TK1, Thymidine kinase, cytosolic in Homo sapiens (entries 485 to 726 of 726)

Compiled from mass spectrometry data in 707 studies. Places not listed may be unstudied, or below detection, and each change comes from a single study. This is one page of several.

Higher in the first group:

human SW620 colorectal adenocarcinoma cells expressing HLA-A*03:01 | chemotherapy vs DMSO | 2× (n=3)
undifferentiated human THP-1 monocytic cells | 20 nm ammonium gold nanoparticles (15 µg/mL, 24 h) vs untreated | 1.9× (n=3)
human THP-1 cells | DYRK1A inhibitor SM13797 (24 h) vs DMSO | 1.5× (n=3)
human TIG-3 diploid fibroblasts | hTERT and SV40 T antigen immortalized vs wild type | 4.6× (n=4)
human U1 promonocytic cells latently infected with HIV-1 | DON vs untreated | 1.3× (n=3)
human U1 promonocytic cells latently infected with HIV-1 | DON plus prostratin vs untreated | 1.3× (n=3)
human U251 glioblastoma cells | 10 µM ALGERNON (72 h) vs untreated | 2.4× (n=3)
human U251 glioblastoma cells under continuous temozolomide treatment | temozolomide for 3 days vs untreated | 2.1× (n=5)
human U251 glioblastoma cells under continuous temozolomide treatment | temozolomide for 21 days vs untreated | 1.6× (n=5)
human U-2 OS osteosarcoma cells | CPSF6 knockdown vs non-silencing control, both at 32 °C | 2.1× (n=4)
human U-2 OS osteosarcoma cells | 32 °C vs 37 °C in CPSF6 knockdown cells | 2.1× (n=4)
chromatin fraction of human U2OS cells | H2O2 (5 min) vs untreated | 1.6× (n=4)
chromatin fraction of human U2OS cells | H2O2 (20 min) vs untreated | 1.6× (n=4)
chromatin fraction of human U2OS cells | H2O2 (60 min) vs untreated | 1.6× (n=4)
human VCaP prostate cancer cells | apalutamide vs vehicle control | 1.7× (n=2)
secreted proteins in culture medium of human WI-26 fibroblasts | GRASP55 knockout vs wild type | 1.8× (n=4)

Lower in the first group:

human 1BR3-hTERT immortalized fibroblasts | 6 Gy irradiation (48 h) vs untreated, in PBRM1 knockout cells | 5.3× (n=2)
human 22Rv1 prostate cancer cells | PeS-9 (4 µM, 48 h) vs DMSO vehicle | 1.5× (n=3)
migrasomes purified from human 786-O renal carcinoma cells | ITM2B knockdown vs control | 1.6× (n=3)
human A375 melanoma cells | A922500 (DGAT1 inhibitor, 72 h) vs untreated | 1.7× (n=3)
human A375 melanoma cells | gemcitabine plus JNK-IN-8 vs gemcitabine alone | 3.3× (n=3)
human A375 melanoma cells | vemurafenib (24 h) vs untreated | quantified only in untreated (n=3)
human A431 epidermoid carcinoma cells | gefitinib (24 h) vs untreated, both with control siRNA | 1.3× (n=3)
human A431 epidermoid carcinoma cells | gefitinib (48 h) vs untreated, both with control siRNA | 2.1× (n=3)
human A431 epidermoid carcinoma cells | gefitinib (48 h) vs untreated, both with BCL6 siRNA | 1.5× (n=3)
human A549 cells | NS1 G184R vs NS1 G184 virus (F103/M106 background) | 1.7× (n=6)
human A549 lung adenocarcinoma cells | dexamethasone (1 µM, 48 h) vs untreated | 7.1× (n=4)
human A549 lung carcinoma cells | cisplatin vs dimethylformamide vehicle | 1.7× (n=5)
human A549 lung carcinoma cells | PRDX6 knockdown vs control siRNA | 1.8× (n=3)
human A549-ACE2 cells | tubercidin vs DMSO, SARS-CoV infected | 1.7× (n=4)
human A549-ACE2 cells | tubercidin vs DMSO, SARS-CoV-2 infected | 1.7× (n=4)
human A673 Ewing sarcoma cells with doxycycline-inducible EWSR1-FLI1 shRNA | doxycycline-induced EWSR1-FLI1 knockdown vs untreated | 2.3× (n=3)
differentiated polarized monolayers of human ARPE-19 cells | LPS (24 h) vs untreated | 1.9× (n=3)
primary human brain microvascular endothelial cells expanded in culture | 100 µM paraquat (24 h) vs untreated | 2.7× (n=3)
human BT474 breast cancer cells | 20 µM E2 vs untreated | 2.2× (n=4)
human Caco-2 cells | TNFa-mix vs untreated | 2.1× (n=6)
human CHLA-10 Ewing sarcoma cells with doxycycline-inducible EWSR1-FLI1 shRNA | doxycycline-induced EWSR1-FLI1 knockdown vs untreated | 2.1× (n=3)
human CHLA-25 Ewing sarcoma cells with doxycycline-inducible EWSR1-ERG shRNA | doxycycline-induced EWSR1-ERG knockdown vs untreated | 1.8× (n=3)
primary human intrahepatic cholangiocytes grown in culture | 3 µM Compound X (18 h) vs DMSO vehicle | 1.9× (n=3)
10-week cortical organoids differentiated from human induced pluripotent stem cells vs human induced pluripotent stem cells (UCLiOO017-A-1 line) | cortical organoids (IDMA medium) vs undifferentiated iPSCs | quantified only in iPSC (n=3)
human cultured cell line | CHIP knockout vs wild type, both with DMSO | 1.9× (n=3)
human cultured cell line | 17-AAG vs DMSO, in CHIP knockout cells | 2.3× (n=3)
human cultured cell line | CHIP knockout vs wild type, both treated with 17-AAG | 2.8× (n=3)
cultured human cells (FamC set) | Torin plus ATR inhibitor vs Torin alone | 1.4× (n=4)
cultured human cells (FamB set) | Torin plus ATR inhibitor vs Torin alone | 1.8× (n=4)
cultured human cells | FBL knockdown vs scrambled control, 96 h | 1.9× (n=3)
human neural stem cells differentiated in culture for 14 days vs human neural stem cells in culture | 14 days of differentiation (PBS) vs undifferentiated | 2.9× (n=3)
human DLD-1 colorectal cancer cells | miR-497-5p mimic vs negative control mimic | 2.1× (n=3)
human DU145 prostate cancer cells | GC7 vs untreated | 1.7× (n=3)
embryoid bodies differentiated from human hi12 iPSCs vs human hi12 induced pluripotent stem cells | embryoid bodies vs iPSCs | 1.8× (n=3)
embryoid bodies differentiated from human H9 embryonic stem cells vs human H9 embryonic stem cells | embryoid body differentiation vs undifferentiated stem cells | 1.6× (n=3)
embryoid bodies differentiated from human HS980 embryonic stem cells vs human HS980 embryonic stem cells | embryoid body differentiation vs undifferentiated stem cells | 1.7× (n=3)
FACS-sorted erythroid cells from in vitro differentiation of human CD34+ hematopoietic stem and progenitor cells | orthochromatic stage vs polychromatophilic stage | 4.5× (n=4)
human EW-22 Ewing sarcoma cells with doxycycline-inducible EWSR1-FLI1 shRNA | doxycycline-induced EWSR1-FLI1 knockdown vs untreated | 4.1× (n=3)
human EW-3 Ewing sarcoma cells with doxycycline-inducible EWSR1-ERG shRNA | doxycycline-induced EWSR1-ERG knockdown vs untreated | 2.4× (n=3)
human foreskin fibroblasts (HFF) | 10 uM niclosamide vs DMSO | 2.2× (n=3, technical repeats)
patient-derived GNS166 glioma stem cells cultured as adherent neural stem cell cultures | 5 µM FRB44 vs untreated | 2.3× (n=4)
patient-derived GNS166 glioma stem cells cultured as adherent neural stem cell cultures | 5 µM FRB56 vs untreated | 2.6× (n=4)
human GSC456 glioblastoma stem cells | YRDC knockdown vs control knockdown, both in high threonine medium | 2× (n=4)
human HCC827 lung adenocarcinoma cells | gefitinib-resistant HCC827/GR vs parental HCC827 | 6.2× (n=3)
human HCCLM3 hepatocellular carcinoma cells | TGFB1 (10 ng/mL, 48 h) vs untreated | 2.1× (n=3)
human HCT116 colorectal cancer cells | miR-195-5p mimic vs negative control mimic | 2.4× (n=3)
human HCT116 cells with auxin-inducible degron-tagged UPF1 | auxin-induced UPF1 depletion (24 h) vs DMSO | 1.6× (n=4)
human HCT116 colorectal cancer cells | CSC-enriched spheroids in serum-free 3D culture vs adherent parental cells in serum-containing medium | 1.5× (n=3)
human HEK293T cells | cPDS vs untreated | 1.5× (n=5)
human HEK293T cells | miR-34a vs negative control siRNA | 1.8× (n=5)
human HEK293T cells | abasic-modified miR-34a vs negative control siRNA | 1.8× (n=5)
human HL-60 clone 15 cells | sodium butyrate (0.5 mM, 5 days) vs undifferentiated | 2.1× (n=4)
human HL-60 clone 15 cells | sodium butyrate plus IL-5 (5 days) vs undifferentiated | 1.9× (n=4)
human HMC3 microglial cells | Torin2 (24 h) vs DMSO | 1.5× (n=3)
human Hs578T breast cancer cells | CD44 siRNA knockdown vs control | 1.4× (n=3)
human HT-1080 fibrosarcoma cells | miR-940 overexpression vs control pre-miR transfection | quantified only in control miR (n=4)
human HT-1080 fibrosarcoma cells | RSL3 vs vehicle (DMSO) | 1.3× (n=3)
human HT29 colorectal cancer cells | PHD2 and GSTP1 double knockout vs control | 2× (n=3)
NP-40-insoluble fraction of human IMR90 lung fibroblasts | replicative senescent vs proliferative | 2.2× (n=4)
NP-40-insoluble fraction of human IMR90 lung fibroblasts | replicative senescent vs proliferative, both ATP-supplemented | 2.5× (n=4)
NP-40-soluble fraction of human IMR90 lung fibroblasts | replicative senescent vs proliferative | 3.7× (n=4)
NP-40-soluble fraction of human IMR90 lung fibroblasts | replicative senescent vs proliferative, both ATP-supplemented | 3.3× (n=4)
total lysate of human IMR90 lung fibroblasts | replicative senescent vs proliferative | 3.3× (n=4)
proliferative early-passage human IMR90 lung fibroblasts | Inflachromene (5 days) vs untreated | 30× (n=3)
proliferative early-passage human IMR90 lung fibroblasts | serum starvation (0.01% FBS, 1 day) vs complete medium | 9.4× (n=3)
proliferative early-passage human IMR90 lung fibroblasts | hydrogen peroxide (2 h, lysed 24 h later) vs untreated | 2.6× (n=3)
human IMR90 lung fibroblasts | replicative senescence vs proliferative cells | 2.2× (n=4)
human IMR90 lung fibroblasts | replicative senescence vs proliferative | 1.7× (n=4)
human IMR90 lung fibroblasts | replicative senescence vs proliferative, both treated with 8 uM Bortezomib for 4 h | 1.5× (n=4)
induced hepatocytes differentiated from human iPSCs in culture vs human induced pluripotent stem cells | induced hepatocytes vs iPSCs, both control | quantified only in iPSC control (n=5)
human hiPSC-derived Ngn2-induced neurons vs human hiPSCs | Ngn2-induced neurons (18 days) vs hiPSCs | 14× (n=2)
H9 human embryonic stem cells differentiating into induced neurons by NGN2 induction | day 2 vs day 0 of neuronal differentiation | 2.1× (n=2)
H9 human embryonic stem cells differentiating into induced neurons by NGN2 induction | day 4 vs day 0 of neuronal differentiation | 5.7× (n=2)
H9 human embryonic stem cells differentiating into induced neurons by NGN2 induction | day 6 vs day 0 of neuronal differentiation | 6.2× (n=2)
H9 human embryonic stem cells differentiating into induced neurons by NGN2 induction | day 8 vs day 0 of neuronal differentiation | 8.4× (n=2); this study has 2 more such comparisons
human iPSC-derived cells carrying doxycycline-inducible NGN2, cultured feeder-free | day 7 of neuronal induction vs undifferentiated iPSCs | quantified only in iPSC (n=3)
human iPSC-derived cells carrying doxycycline-inducible NGN2, cultured feeder-free | day 14 of neuronal induction vs undifferentiated iPSCs | 18× (n=3)
human iPSC-derived cardiomyocytes | day 60 vs day 5 of maturation, wild type | 5.7× (n=3)
human iPSC-derived cardiomyocytes | day 60 vs day 5 of maturation, cTnC D65A mutant | 2.9× (n=3)
human iPSC-derived endothelial cells vs human induced pluripotent stem cells | iPSC-derived endothelial cells (day 21) vs undifferentiated iPSCs | 5.8× (n=3)
human induced pluripotent stem cells differentiated into keratinocytes in culture | day 17 of differentiation vs day 0 | 3.4× (n=5)
human KOLF2.1J iPSCs differentiated into neurons in culture | day 3 of neuronal differentiation vs undifferentiated iPSCs | 4.1× (n=5)
human KOLF2.1J iPSCs differentiated into neurons in culture | day 7 of neuronal differentiation vs undifferentiated iPSCs | 27× (n=5)
human KOLF2.1J iPSCs differentiated into neurons in culture | day 10 of neuronal differentiation vs undifferentiated iPSCs | 40× (n=5)
human KOLF2.1J iPSCs differentiated into neurons in culture | day 14 of neuronal differentiation vs undifferentiated iPSCs | 23× (n=5)
human KOLF2.1J iPSCs differentiated into neurons in culture | day 21 of neuronal differentiation vs undifferentiated iPSCs | 28× (n=5)
human NGN3-inducible iPSC-derived neurons (NGN3m line) differentiated in culture | day 1 vs day 0 of doxycycline-induced NGN3 differentiation | 1.8× (n=3)
human NGN3-inducible iPSC-derived neurons (NGN3m line) differentiated in culture | day 3 vs day 0 of doxycycline-induced NGN3 differentiation | 6.1× (n=3)
human NGN3-inducible iPSC-derived neurons (NGN3m line) differentiated in culture | day 5 vs day 0 of doxycycline-induced NGN3 differentiation | 8.6× (n=3)
human Ff-I01 iPSCs differentiated into hepatocyte-like cells in 2D culture | day 7 of differentiation vs day 0 iPSCs | 4.5× (n=3)
human Ff-I01 iPSCs differentiated into hepatocyte-like cells in 2D culture | day 9 of differentiation vs day 0 iPSCs | 4.3× (n=3)
human Ff-I01 iPSCs differentiated into hepatocyte-like cells in 2D culture | day 11 of differentiation vs day 0 iPSCs | 11× (n=3)
human Ff-I01 iPSCs differentiated into hepatocyte-like cells in 2D culture | day 13 of differentiation vs day 0 iPSCs | 18× (n=3); this study has 2 more such comparisons
human jejunal enteroids derived from adult stem cells | basal-out suspension culture vs Matrigel culture, both in differentiation medium for 6 days | 9.8× (n=4)
human jejunal enteroids derived from adult stem cells | apical-out suspension culture vs Matrigel culture, both in differentiation medium for 6 days | quantified only in Matrigel enteroids (n=4)
human JeKo-1 mantle cell lymphoma cells with CRISPR activation | CTL019 CAR-T cells (3 days) vs no CAR-T cells, non-targeting control | 4.9× (n=3)
human K029A melanoma cells | pitavastatin (24 h) vs DMSO, in BRAF-inhibitor resistant cells | 2× (n=3)
chronically BRAF-inhibitor adapted human K029A melanoma cells | pitavastatin (24 h) vs DMSO, in LacZ-expressing cells | 1.6× (n=3)
human K562 cells with SNORD98 gene inactivated | PMA vs untreated, in SNORD98-inactivated cells | 2× (n=4)
human K562 cells with SNORD91A gene inactivated | PMA vs untreated, in SNORD91A-inactivated cells | 2.6× (n=4)
primary human kidney proximal tubular epithelial cells (hTECs) expanded in culture | TGF-β for 48 h (samples labelled tgfb_1ug) vs untreated | 1.3× (n=3)
primary human kidney proximal tubular epithelial cells (hTECs) expanded in culture | TGF-β for 48 h (samples labelled tgfb_2ug) vs untreated | 1.4× (n=3)
immortalized human KM155C25 skeletal muscle satellite cells | differentiation day 1 (24 h) vs proliferating myoblasts (day -1) | 2.9× (n=3)
immortalized human KM155C25 skeletal muscle satellite cells | differentiation day 2 (48 h) vs proliferating myoblasts (day -1) | 4.2× (n=3)
immortalized human KM155C25 skeletal muscle satellite cells | differentiation day 3 (72 h) vs proliferating myoblasts (day -1) | 4.2× (n=3)
immortalized human KM155C25 skeletal muscle satellite cells | differentiation day 4 (96 h) vs proliferating myoblasts (day -1) | 4.1× (n=3)
human LNCaP cells grown in charcoal-stripped serum medium | 10 nM R1881 vs ethanol vehicle | 5.8× (n=3)
human LNCaP cells | compound T (48 h) vs DMSO | 11× (n=3)
MM134 human lobular carcinoma cell xenograft tumours grown intraductally in mouse mammary glands | ovariectomy with vehicle vs intact mice with vehicle | 2.4× (n=5)
human MCF-7 breast cancer cells | FGF2 (24 h) vs control | 4× (n=3)
human MCF-7 breast cancer cells | FGF4 (24 h) vs control | 3.2× (n=3)
human MCF7 breast cancer cells | STARD7 shRNA knockdown vs control shRNA | 4.4× (n=3)
human MDA-MB-231 breast cancer cells | CD44 siRNA knockdown vs control | 1.3× (n=3)
human MDA-MB-231 breast cancer cells | palbociclib (7 days) vs DMSO, in serum-containing medium | 3.6× (n=2)
human MDA-MB-231 breast cancer cells | palbociclib (7 days) vs DMSO, serum-free medium for the last 24 h | 4.1× (n=3)
serum-free culture medium of human MDA-MB-231 breast cancer cells | palbociclib (7 days) vs DMSO | 3× (n=3)
Mel-167 circulating melanoma tumor cell line with doxycycline-inducible CTTN shRNA | doxycycline-induced CTTN knockdown vs uninduced | 3.7× (n=3)
human mesenchymal stem cells during induced adipogenic differentiation | day 2 vs day 0 of adipogenic induction, no inhibitor | 4× (n=3)
human MHH-ES-1 Ewing sarcoma cells with doxycycline-inducible EWSR1-FLI1 shRNA | doxycycline-induced EWSR1-FLI1 knockdown vs untreated | 4.8× (n=3)
human MIA PaCa-2 pancreatic cancer cells | JPH203 vs untreated | 2.1× (n=3)
human MM.1S multiple myeloma cells | palbociclib (24 h) vs DMSO | 3.3× (n=2)
human MM.1S multiple myeloma cells | YKL-06-102 (24 h) vs DMSO | 2.5× (n=2)
human MM1.S multiple myeloma cells | dexamethasone plus spironolactone 10 µM vs solvent control | 1.6× (n=4)
human MM.1S multiple myeloma cells | E14 (1 µM, 18 h) vs DMSO | 1.9× (n=4)
human MO3.13 oligodendroglial cell line | PMA (96 h) vs untreated | 1.5× (n=3)
human MO3.13 oligodendroglial cell line | PMA vs untreated | 1.6× (n=3)
human MOLM-14 acute myeloid leukemia cells | 100 nM crenolanib vs DMSO control | 1.6× (n=3)
human MOLM-14 acute myeloid leukemia cells | crenolanib plus HPI-1 combination vs DMSO control | 3.9× (n=3)
extracellular vesicles secreted by human MOLM-14 acute myeloid leukemia cells | 100 nM crenolanib vs DMSO control | 3.2× (n=3)
extracellular vesicles secreted by human MOLM-14 acute myeloid leukemia cells | 10 nM crenolanib plus 50 nM HPI-1 vs DMSO control | 2.8× (n=3)
human NB1 neuroblastoma cells | ALKAL2 with lorlatinib vs ALKAL2 alone, 24 h | 3.1× (n=2)
human NCI-H1944 lung adenocarcinoma cells | IFN-γ (48 h) vs no IFN-γ, both with negative control siRNA | 1.5× (n=3)
human NCI-H1944 lung adenocarcinoma cells | IFN-γ (48 h) vs no IFN-γ, both with PTP4A1 siRNA | 2× (n=3)
3D neural stem cell spheroids derived from human SBAD2 iPSCs by neural induction vs human SBAD2 induced pluripotent stem cells | day 21 neural stem cells vs day 0 iPSCs | quantified only in hiPSC D0 (n=5)
human OMM2.5 uveal melanoma cells expressing Cas9 with a doxycycline-inducible CDS2 sgRNA | doxycycline-induced CDS2 knockout vs DMSO vehicle | 4.1× (n=3)
human PANC-1 pancreatic cancer cells | RMC-7977 (24 h) vs DMSO | 1.6× (n=3)
human PANC-1 pancreatic cancer cells | RMC-7977 (168 h) vs DMSO | 1.6× (n=3)
human pancreatic ductal adenocarcinoma cells | sotorasib (3 days) vs DMSO | 1.7× (n=3)
human pancreatic ductal adenocarcinoma cells | sotorasib (5 days) vs DMSO | 2.5× (n=3)
pancreatic cells differentiated in vitro from human embryonic stem cell line HUES8 | day 59 duct-like organoids vs day 13 pancreatic progenitors | 1.4× (n=3)
human PC3 cells | compound T (48 h) vs DMSO | 3.6× (n=3)
human PC-3 prostate cancer cells | β-boswellic acid (50 µM, 48 h) vs untreated | 3.2× (n=3)
human RC-K8 lymphoma cell clones | ZNF217 knockout vs wild type | 1.4× (n=4)
human RD-ES Ewing sarcoma cells with doxycycline-inducible EWSR1-FLI1 shRNA | doxycycline-induced EWSR1-FLI1 knockdown vs untreated | 2.9× (n=3)
human SH-SY5Y neuroblastoma cells | differentiated vs undifferentiated, wild type | 1.8× (n=3)
human SH-SY5Y neuroblastoma cells | retinoic acid then retinoic acid plus TPA in 10% FBS for 6 days vs undifferentiated | 3.2× (n=3)
human SH-SY5Y neuroblastoma cells | differentiation for 10 days vs undifferentiated, wild type | 27× (n=3)
human SK-ES-1 Ewing sarcoma cells with doxycycline-inducible EWSR1-FLI1 shRNA | doxycycline-induced EWSR1-FLI1 knockdown vs untreated | 2.2× (n=3)
human pluripotent stem cells differentiating into cerebral organoids | 8 days vs 0 min of differentiation | 1.7× (n=4)
human SW1222 colorectal cancer cells | hypoxia vs normoxia, both at pH 6.4 | 2.9× (n=3)
human SW1222 colorectal cancer cells | acidic pH 6.4 vs pH 7.4, both in hypoxia | 4.2× (n=3)
human SW620 colorectal adenocarcinoma cells | Pladienolide B (1.5 nM, 48 h) vs untreated | 1.5× (n=3)
culture supernatant of human THP-1 cells | TNF plus cycloheximide (24 h) vs before treatment | 3.9× (n=4)
human TIG-3 diploid fibroblasts | H-RAS G12V transformed vs hTERT/SV40 immortalized | 1.8× (n=4)
human U1 promonocytic cells latently infected with HIV-1 | prostratin vs untreated | 1.4× (n=3)
human U2OS osteosarcoma cells | Nutlin-3a (24 h) vs DMSO, in parental cells | 3.3× (n=10)
human U2OS osteosarcoma cells | Nutlin-3a (24 h) vs DMSO, in RFX7 knock-out cells | 4.5× (n=10)
human U-2 OS osteosarcoma cells | CPSF6 knockdown vs non-silencing control, both at 39 °C | 1.6× (n=4)
human UM-Chor1 chordoma cells expressing Cas9 | TBXT-inhibiting DARPin D4 vs control DARPin E3_5, both with non-targeting sgRNA | 4.5× (n=3)
human UM-Chor1 chordoma cells expressing Cas9 | TBXT-inhibiting DARPin D4 vs control DARPin E3_5, both with IGFBP3 knockout | 4.8× (n=3)
human VL-17A cells (HepG2 derivative overexpressing alcohol dehydrogenase and CYP2E1) | 100 mM ethanol for 48 h vs untreated | 2.6× (n=5)
human WI-38 fibroblast cells | aging vs control | 15×

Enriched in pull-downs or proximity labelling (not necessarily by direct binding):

streptavidin pull-downs of BioID-labelled proteins from human Flp-In T-REx 293 cells | RPAP3 BioID vs EGFP BioID, with FBS | 2.5× (n=3)
streptavidin pull-downs of BioID-labelled proteins from human Flp-In T-REx 293 cells | RPAP3 BioID vs EGFP BioID, starvation | 2.2× (n=3)
His-PARP10 pull-downs from human HCT116 cell lysate | PARP10 pull-down vs control pull-down | 2.1× (n=4)
streptavidin pull-downs from human HCT116 cells | RPN1-biotin pull-down vs untagged wild-type control, not cross-linked | 4.8× (n=2)
co-immunoprecipitations from human HEK293 cells | PLPBP co-immunoprecipitation vs control IgG | quantified only in PLPBP IP (n=4)
streptavidin pull-downs of biotinylated proteins from human HEK-293T cells transduced with lentiviral constructs | TurboID::SQSTM1 pull-down vs TurboID alone | 2.1× (n=4)
anti-Flag pull-downs from human HEK293T cells | Flag-p62 pull-down vs empty vector pull-down | 26× (n=3)
RIME pull-downs from human MCF-7 cells | TRIM24 pull-down vs IgG | quantified only in MCF-7 TRIM24 (n=4)
StcE E447D mucin pull-downs from human SK-BR-3 breast cancer cell lysate vs human SK-BR-3 breast cancer cell lysate | StcE E447D pull-down vs unenriched lysate | 29× (n=3)
nucleic acid affinity pull-downs from lysates of human THP-1 cells | 5' triphosphate ssRNA vs 5' hydroxyl ssRNA | quantified only in ssRNA-PPP (n=3)
nucleic acid affinity pull-downs from lysates of human THP-1 cells | 2'5'OA vs ATP | quantified only in 2'5'OA (n=4)
anti-GFP pull-downs from human U2OS cells | GFP-VPS4a pull-down vs GFP control pull-down | 6.7× (n=3)

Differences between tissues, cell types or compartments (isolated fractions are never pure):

archival FFPE triple-negative breast cancer tissue, laser-microdissected cellular neighborhoods | immune-enriched vs tumor-enriched cellular neighborhood | 4.6× lower (n=4)
Homo sapiens | cancer-associated fibroblasts vs cancer cell lines | 4.1× lower (n=3)
Homo sapiens | fibroblasts vs iPSCs | 1.7× lower (n=3)
Homo sapiens | foreskin fibroblasts vs H9 embryonic stem cells | 1.4× lower (n=3)
Homo sapiens | foreskin fibroblasts vs HS980 embryonic stem cells | 1.8× lower (n=3)
Homo sapiens | immortalized HCMEC/D3 cells vs primary HBMVEC | 3.6× higher (n=3)
Homo sapiens | HCT116 vs HCT15 cells, both with BSA vehicle | 1.5× higher (n=6)
Homo sapiens HEK293F cells | nuclear fraction vs cytoplasmic fraction | 2.2× lower (n=4)
human HEK293T cells expressing cleavable epitope-tagged REEP5 | microsomes vs cell lysate | 1.7× lower (n=3)
Homo sapiens | HepG2 cells vs PH5CH hepatocytes | 4.6× lower (n=3)
Homo sapiens | HT-29 cells vs iPSCs | 1.5× higher (n=3)
Homo sapiens | HUVECs vs iPSCs | 2.9× lower (n=3)
Homo sapiens | KURAMOCHI vs OVSAHO cells | 1.8× lower (n=6)
Homo sapiens | KURAMOCHI vs NIHOVCAR3 cells | 2.7× lower (n=6)
Homo sapiens | KURAMOCHI vs CAOV3 cells | 2.1× lower (n=6)
extracellular vesicles from human MDA-MB-231 breast cancer cells | MoVes vs small EVs | 1.8× higher (n=3)
human neural stem cells | nucleus vs whole cell input | 2.7× lower (n=4)
human neural stem cells | nucleus vs cytosol | 3.9× lower (n=4)
Homo sapiens | hSYN1::dTomato+ neurons vs SOX2::EGFP+ progenitors at day 40 | 3.1× lower (n=3)
Homo sapiens | hSYN1::dTomato+ neurons vs SOX2::EGFP+ progenitors at day 60 | 2.3× lower (n=3)
Homo sapiens | PC3 vs 22RV1 cells, both vehicle controls in full medium | 1.6× higher (n=2)

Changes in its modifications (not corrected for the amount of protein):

K164 acetylation (P04183): human HAP1 cells | MS-275 (3 µM, 24 h) vs untreated | 1.3× higher (n=3)
K54 acetylation (P04183): human HAP1 cells | HDAC3 knockout with catalytically inactive HDAC3 vs wild type | 1.4× lower (n=3)
S13 phosphorylation (P04183): human 5637 bladder cancer cells | hypoxia and glucose deprivation vs normoxia and glucose-replete | 1.9× lower (n=3)
S13 phosphorylation (P04183): human cardiac myocytes (HCM) in culture | 10% serum (10 min) vs untreated | 1.9× lower (n=4)
S13 phosphorylation (P04183): human NCI-H358 lung cancer cells | MRTX1257 (24 h) vs DMSO | 1.6× lower (n=4)
S13 phosphorylation (P04183): human HCT116 cells | Salmonella infection (30 min) vs uninfected | 2.1× lower (n=3)
S13 phosphorylation (P04183): human MIA PaCa-2 pancreatic cancer cells | MRTX1257 (24 h) vs DMSO | 2.3× lower (n=4)
S13 phosphorylation (P04183): human pancreatic ductal adenocarcinoma cells | copanlisib plus subasumstat (24 h) vs vehicle control (24 h) | 1.6× lower (n=3)
S13 phosphorylation (P04183): human retinal pigment epithelial cells | USP7 inhibitor (2 h) vs untreated | 2.3× lower (n=3)
S13 phosphorylation (P04183): human retinal pigment epithelial cells | USP7 inhibitor (4 h) vs untreated | 2.2× lower (n=2)
S13 phosphorylation (P04183): human retinal pigment epithelial cells | okadaic acid vs untreated | 1.5× lower (n=3)
S13 phosphorylation (P04183): human RPE1 epithelial cells | DYRK1B-SFB overexpression (doxycycline, 36 h) vs DYRK1B control line | 9.2× lower (n=2)
S13 phosphorylation (P04183): human RPE-1 retinal pigment epithelial cells | DYRK1A(WT)-SFB overexpression vs parental | 6× lower (n=4)
S13 phosphorylation (P04183): human RPE-1 retinal pigment epithelial cells | kinase-dead DYRK1A(K188R)-SFB vs wild-type DYRK1A-SFB overexpression | 6.1× higher (n=4)
S13 phosphorylation (P04183): human SW-480 colorectal adenocarcinoma cells | LB-100 (4 µM, 12 h) vs untreated | 1.8× lower (n=4)
S13 phosphorylation (P04183): human SW837 colorectal cancer cells | MRTX1257 (24 h) vs DMSO | 1.4× lower (n=4)
S13 phosphorylation (P04183): human U251 glioblastoma cells | 10 µM ALGERNON (72 h) vs untreated | 2.3× higher (n=4)
S231 phosphorylation (P04183): human BE(2)-C MYCN-amplified neuroblastoma cells | vincristine vs untreated | 3.9× higher (n=3)
S231 phosphorylation (P04183): human BL-2 Burkitt lymphoma cells | 30 min anti-IgM stimulation vs unstimulated, both with DMSO solvent | 1.5× lower (n=2)
S231 phosphorylation (P04183): human cardiac myocytes (HCM) in culture | 10% serum (10 min) vs untreated | 3.2× lower (n=4)
S231 phosphorylation (P04183): human foreskin fibroblast HFF-1 cells | monkeypox virus infection (12 h) vs mock | 2.5× lower (n=5)
S231 phosphorylation (P04183): human iPSC-derived alveolar epithelial type 2 cells carrying doxycycline-inducible KRAS G12D | doxycycline-induced KRAS G12D vs vehicle | 1.4× lower (n=4)
S231 phosphorylation (P04183): human retinal pigment epithelial cells | USP7 inhibitor (2 h) vs untreated | 1.8× higher (n=3)
S231 phosphorylation (P04183): human retinal pigment epithelial cells | USP7 inhibitor (4 h) vs untreated | 1.9× higher (n=2)
S231 phosphorylation (P04183): human RPE1 epithelial cells | DYRK1B-SFB overexpression (doxycycline, 36 h) vs DYRK1B control line | 2.2× lower (n=2)
S231 phosphorylation (P04183): human RPE-1 retinal pigment epithelial cells | DYRK1A(WT)-SFB overexpression vs parental | 3.6× lower (n=4)
S231 phosphorylation (P04183): human RPE-1 retinal pigment epithelial cells | kinase-dead DYRK1A(K188R)-SFB vs wild-type DYRK1A-SFB overexpression | 4.7× higher (n=4)
S231 phosphorylation (P04183): human SW-480 colorectal adenocarcinoma cells | LB-100 (4 µM, 12 h) vs untreated | 2.3× higher (n=4)
S231 phosphorylation (P04183): human SW837 colorectal cancer cells | MRTX1257 (72 h) vs DMSO | 1.4× lower (n=4)
S231 phosphorylation (P04183): human U251 glioblastoma cells | 10 µM ALGERNON (72 h) vs untreated | 2.1× higher (n=4)
T8 phosphorylation (P04183): human DLD-1 cells | 10% serum (10 min) vs untreated | 8.2× lower (n=4)